## Rhizobium favelukesii rho (Transcription termination factor Rho)

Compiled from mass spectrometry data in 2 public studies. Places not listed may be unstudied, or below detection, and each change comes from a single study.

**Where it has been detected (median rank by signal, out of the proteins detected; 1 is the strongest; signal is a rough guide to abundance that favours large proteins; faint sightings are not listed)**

- cultured cells; rank 170 of 3300 (1 study)

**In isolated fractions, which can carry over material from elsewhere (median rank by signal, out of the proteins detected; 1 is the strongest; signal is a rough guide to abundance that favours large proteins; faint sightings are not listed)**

- cultured cells, membranes; rank 65 of 2800 (1 study)
- cultured cells, cytosol; rank 150 of 1800 (1 study)